# Escherichia coli mdoH Glucans biosynthesis glucosyltransferase H [P62517]

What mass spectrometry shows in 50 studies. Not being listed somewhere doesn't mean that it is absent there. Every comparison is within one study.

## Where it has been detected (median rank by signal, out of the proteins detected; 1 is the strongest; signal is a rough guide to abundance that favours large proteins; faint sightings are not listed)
- cultured cells (Escherichia coli with Escherichia virus T7) — #840 of 2700 (1 study)
- cultured cells — #820 of 1900 (40 studies, middle half 630 to 1000)
- cultured cells (Escherichia coli with Piromyces finnis) — #750 of 1600 (1 study)
- biofilm — #1100 of 2100 (2 studies, 930 to 1200)
- cultured cells (Escherichia coli with Escherichia phage hildybeyeler) — #1600 of 2400 (1 study)
- biofilm (Proteus mirabilis with Escherichia coli) — #2500 of 5300 (1 study)
- biofilm (Proteus mirabilis with Escherichia coli with Enterococcus faecalis) — #3000 of 5700 (1 study)

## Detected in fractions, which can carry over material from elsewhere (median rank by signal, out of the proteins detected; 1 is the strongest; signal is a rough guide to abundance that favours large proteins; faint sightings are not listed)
- cultured cells, membrane vesicles, gradient fraction 4 — #42 of 2000 (1 study)
- cultured cells, membrane vesicles, gradient fraction 5 — #45 of 2000 (1 study)
- cultured cells, membrane vesicles, gradient fraction 3 — #46 of 1600 (1 study)
- cultured cells, membrane vesicles, gradient fraction 6 — #62 of 2000 (1 study)
- cultured cells, protein aggregates — #89 of 2400 (1 study)
- cultured cells, membrane vesicles, gradient fraction 2 — #59 of 760 (1 study)
- cultured cells, membranes — #93 of 1600 (2 studies, 85 to 100)
- cultured cells, membrane vesicles, gradient fraction 7 — #110 of 2000 (1 study)
- cultured cells, membrane vesicles, gradient fraction 11 — #150 of 1900 (1 study)
- cultured cells, membrane vesicles, gradient fraction 8 — #200 of 2000 (1 study)
- cultured cells, Tris/Triton X-100-soluble fraction — #170 of 820 (1 study)
- cultured cells, Tris/SDS-soluble fraction — #170 of 650 (1 study)

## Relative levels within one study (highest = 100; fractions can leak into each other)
- fractions of cultured cells: membrane vesicles, gradient fraction 4 100, membrane vesicles, gradient fraction 3 90, membrane vesicles, gradient fraction 5 80, membrane vesicles, gradient fraction 6 61, down to membrane vesicles 28
- fractions of cultured cells: Tris/Triton X-100-soluble fraction 100, Tris/SDS-soluble fraction 82

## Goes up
- 90 min outgrowth vs stationary phase (0 min), in Escherichia coli K-12 cells growing in LB: 2.9× (n=2)

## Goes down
- exponential phase vs lag phase, in OOPS interphase (protein-RNA adducts) from UV-cross-linked Escherichia coli K-12 DH5α cells grown in M9LB medium: 1.5× (n=3)
- evolved K4Me1 vs K4e parental strain, during mevalonate production, in engineered formatotrophic Escherichia coli K4 strains carrying the mevalonate pathway plasmid: 1.9× (n=4)
- evolved K4Me2 vs K4e parental strain, during mevalonate production, in engineered formatotrophic Escherichia coli K4 strains carrying the mevalonate pathway plasmid: 2.6× (n=4)
- Resc4 expression vs natural metC expression, in soluble fraction of E. coli delta metC cells grown in minimal medium to stationary phase: 1.6× (n=3)

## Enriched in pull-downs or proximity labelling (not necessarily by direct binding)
- PpiD-SPA pull-down vs control pull-down, in anti-FLAG pull-downs of peptidisc-reconstituted membrane proteome from Escherichia coli K-12 cells: 3.2× (n=6)
- SecY-SPA pull-down vs control pull-down, in anti-FLAG pull-downs of peptidisc-reconstituted membrane proteome from Escherichia coli K-12 cells: 4.1× (n=3)

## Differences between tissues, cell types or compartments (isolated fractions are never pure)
- Tris/Triton X-100-soluble fraction vs Tris-soluble fraction, in Escherichia coli K-12 MG1655 cells grown in LB to early stationary phase: quantified only in Triton-soluble (n=3)
- Tris/SDS-soluble fraction vs Tris-soluble fraction, in Escherichia coli K-12 MG1655 cells grown in LB to early stationary phase: quantified only in SDS-soluble (n=3)